Proximity partners of the tau repeat domain in human HEK293T cells: split TurboID streptavidin pull-down versus mock transfection

Human HEK293T cells were co-transfected with two halves of the TurboID biotin ligase, each fused to the microtubule-binding repeat domain of tau, the aggregation-prone core of the protein. When the halves come together they rebuild an active ligase that biotinylates nearby proteins during a one-hour pulse of added biotin. Biotinylated proteins were captured on streptavidin beads and compared with pull-downs from cells given transfection reagent alone. Those mock pull-downs carry the cell's naturally biotinylated carboxylases and proteins that stick to the beads.

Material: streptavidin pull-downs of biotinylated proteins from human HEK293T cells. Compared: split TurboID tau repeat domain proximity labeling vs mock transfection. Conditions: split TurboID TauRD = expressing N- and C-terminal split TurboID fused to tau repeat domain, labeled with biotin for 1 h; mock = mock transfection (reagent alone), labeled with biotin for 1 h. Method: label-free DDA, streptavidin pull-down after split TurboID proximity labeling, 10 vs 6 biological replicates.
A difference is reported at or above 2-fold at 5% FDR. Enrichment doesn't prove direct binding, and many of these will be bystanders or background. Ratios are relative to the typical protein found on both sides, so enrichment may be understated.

Of 1091 proteins compared, 112 were enriched.

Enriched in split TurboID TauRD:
UPF1, Regulator of nonsense transcripts 1  3.9×, 10/10 agree, q=0.0004
SNRPD2, Small nuclear ribonucleoprotein Sm D2  3.4×, 10/10 agree, q=2e-05
SNRPB, Small nuclear ribonucleoprotein-associated proteins B and B'  3.2×, 6/6 agree, q=0.0004
VIM, Vimentin  3.1×, 9/10 agree, q=0.002
ACTB, Actin, cytoplasmic 1  2.7×, 8/10 agree, q=0.02
TUBB2B, Tubulin beta-2B chain  2.5×, 8/10 agree, q=0.04
TUBA1C, Tubulin alpha-1C chain  2.4×, 10/10 agree, q=0.0004
CYRIB, CYFIP-related Rac1 interactor B  2.3×, 10/10 agree, q=0.0007
TUBB, Tubulin beta chain  2.3×, 10/10 agree, q=8e-05
RANBP2, E3 SUMO-protein ligase RanBP2  2.3×, 10/10 agree, q=0.001
HNRNPM, Heterogeneous nuclear ribonucleoprotein M  2.2×, 9/10 agree, q=0.04
CCT8, T-complex protein 1 subunit theta  2.1×, 10/10 agree, q=0.0002
HCFC1, Host cell factor 1  2×, 8/8 agree, q=0.002
APRT, Adenine phosphoribosyltransferase  2×, 6/6 agree, q=0.01

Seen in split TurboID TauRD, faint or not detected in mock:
MAPT, Microtubule-associated protein tau  10/10 replicates
MAP4, Microtubule-associated protein 4  10/10 replicates
AMOT, Angiomotin  10/10 replicates
CTTN, Src substrate cortactin  10/10 replicates
UBAP2L, Ubiquitin-associated protein 2-like  10/10 replicates
AHNAK, Neuroblast differentiation-associated protein AHNAK  9/10 replicates
HMMR, Hyaluronan mediated motility receptor  9/10 replicates
PRPF3, U4/U6 small nuclear ribonucleoprotein Prp3  10/10 replicates
CEP170, Centrosomal protein of 170 kDa  9/10 replicates
SEPTIN6, Septin-6  10/10 replicates
EIF4B, Eukaryotic translation initiation factor 4B  10/10 replicates
ZYX, Zyxin  9/10 replicates
BAX, Apoptosis regulator BAX  10/10 replicates
FKBP8, Peptidyl-prolyl cis-trans isomerase FKBP8  9/10 replicates
AGFG1, Arf-GAP domain and FG repeat-containing protein 1  9/10 replicates
MGST3, Glutathione S-transferase 3, mitochondrial  10/10 replicates
YTHDF2, YTH domain-containing family protein 2  10/10 replicates
NEFM, Neurofilament medium polypeptide  9/10 replicates
PAK2, Serine/threonine-protein kinase PAK 2  10/10 replicates
PLA2G4A, Cytosolic phospholipase A2  9/10 replicates
NAP1L1, Nucleosome assembly protein 1-like 1  10/10 replicates
CKAP2, Cytoskeleton-associated protein 2  10/10 replicates
EDC3, Enhancer of mRNA-decapping protein 3  10/10 replicates
JPT2, Jupiter microtubule associated homolog 2  9/10 replicates
CNOT8, CCR4-NOT transcription complex subunit 8  8/10 replicates
SAFB2, Scaffold attachment factor B2  8/10 replicates
SYAP1, Synapse-associated protein 1  9/10 replicates
EIF3G, Eukaryotic translation initiation factor 3 subunit G  10/10 replicates
GTF2A1, Transcription initiation factor IIA subunit 1  8/10 replicates
NUP153, Nuclear pore complex protein Nup153  9/10 replicates
RABGGTB, Geranylgeranyl transferase type-2 subunit beta  10/10 replicates
PRRC2A, Protein PRRC2A  9/10 replicates
JPT1, Jupiter microtubule associated homolog 1  9/10 replicates
SYNRG, Synergin gamma  9/10 replicates
SMAP1, Stromal membrane-associated protein 1  8/10 replicates
PTPN1, Tyrosine-protein phosphatase non-receptor type 1  10/10 replicates
SNX5, Sorting nexin-5  10/10 replicates
NDUFB11, NADH dehydrogenase [ubiquinone] 1 beta subcomplex subunit 11, mitochondrial  10/10 replicates
KPNA6, Importin subunit alpha-7  8/10 replicates
MRPS31, Small ribosomal subunit protein mS31  9/10 replicates
HECTD1, E3 ubiquitin-protein ligase HECTD1  10/10 replicates
AKAP12, A-kinase anchor protein 12  9/10 replicates
SART1, U4/U6.U5 tri-snRNP-associated protein 1  9/10 replicates
UBA5, Ubiquitin-like modifier-activating enzyme 5  10/10 replicates
EPS15L1, Epidermal growth factor receptor substrate 15-like 1  9/10 replicates
YTHDF3, YTH domain-containing family protein 3  10/10 replicates
SPDL1, Protein Spindly  9/10 replicates
FHL1, Four and a half LIM domains protein 1  9/10 replicates
CWF19L1, CWF19-like protein 1  8/10 replicates
PLOD3, Multifunctional procollagen lysine hydroxylase and glycosyltransferase LH3  9/10 replicates
G3BP1, Ras GTPase-activating protein-binding protein 1  10/10 replicates
SF3B2, Splicing factor 3B subunit 2  9/10 replicates
CSDE1, Cold shock domain-containing protein E1  10/10 replicates
GNE, Bifunctional UDP-N-acetylglucosamine 2-epimerase/N-acetylmannosamine kinase  10/10 replicates
BCLAF1, Bcl-2-associated transcription factor 1  9/10 replicates
TST, Thiosulfate sulfurtransferase  10/10 replicates
NUDC, Nuclear migration protein nudC  10/10 replicates
DCAKD, Dephospho-CoA kinase domain-containing protein  8/10 replicates
UBAP2, Ubiquitin-associated protein 2  9/10 replicates
PDLIM1, PDZ and LIM domain protein 1  9/10 replicates
PAXBP1, PAX3- and PAX7-binding protein 1  9/10 replicates
CLINT1, Clathrin interactor 1  9/10 replicates
ERGIC3, Endoplasmic reticulum-Golgi intermediate compartment protein 3  8/10 replicates
PRRC2C, Protein PRRC2C  9/10 replicates
ERCC6L, DNA excision repair protein ERCC-6-like  10/10 replicates
TUBAL3, Tubulin alpha chain-like 3  9/10 replicates
INCENP, Inner centromere protein  10/10 replicates
SNX1, Sorting nexin-1  9/10 replicates
CEP97, Centrosomal protein of 97 kDa  10/10 replicates
ZNF281, Zinc finger protein 281  9/10 replicates
GIGYF2, GRB10-interacting GYF protein 2  9/10 replicates
TLE1, Transducin-like enhancer protein 1  10/10 replicates
BRCC3, Lys-63-specific deubiquitinase BRCC36  10/10 replicates
NUFIP2, FMR1-interacting protein NUFIP2  9/10 replicates
GINS1, DNA replication complex GINS protein PSF1  9/10 replicates
CORO7, Coronin-7  10/10 replicates
CEP350, Centrosome-associated protein 350  9/10 replicates
GET4, Golgi to ER traffic protein 4 homolog  10/10 replicates
PPP1R12A, Protein phosphatase 1 regulatory subunit 12A  9/10 replicates
CD2AP, CD2-associated protein  9/10 replicates
PTRH2, Peptidyl-tRNA hydrolase 2, mitochondrial  10/10 replicates
SNCA, Alpha-synuclein  9/10 replicates
SPART, Spartin  9/10 replicates
RBM17, Splicing factor 45  10/10 replicates
AUP1, Lipid droplet-regulating VLDL assembly factor AUP1  9/10 replicates
NELFCD, Negative elongation factor C/D  10/10 replicates
ALDOC, Fructose-bisphosphate aldolase C  8/10 replicates
PAFAH1B2, Platelet-activating factor acetylhydrolase IB subunit alpha2  8/10 replicates
SNX2, Sorting nexin-2  10/10 replicates
ATXN2L, Ataxin-2-like protein  9/10 replicates
TPX2, Targeting protein for Xklp2  9/10 replicates
SAR1B, Small COPII coat GTPase SAR1B  8/10 replicates
ZC3H11A, Zinc finger CCCH domain-containing protein 11A  9/10 replicates
DHFR, Dihydrofolate reductase  8/10 replicates
CDV3, Protein CDV3 homolog  8/10 replicates
GBE1, 1,4-alpha-glucan-branching enzyme  9/10 replicates
NDRG3, Protein NDRG3  8/10 replicates
ACSL4, Long-chain-fatty-acid--CoA ligase 4  9/10 replicates

Tau itself is detected only with the construct, as expected since it is the bait. The enriched proteins span cytoskeletal components (tubulins, actin, MAP4, vimentin) and RNA-processing factors, including the Sm core proteins SNRPB and SNRPD2, PRPF3, HNRNPM and the nonsense-mediated decay helicase UPF1. Proximity labeling marks proteins near an overexpressed tau fragment, not necessarily direct binders, and the cells are a kidney-derived line rather than neurons. The replicates are separate cultures (different passages) of the same cell line, so they do not represent independent biological sources.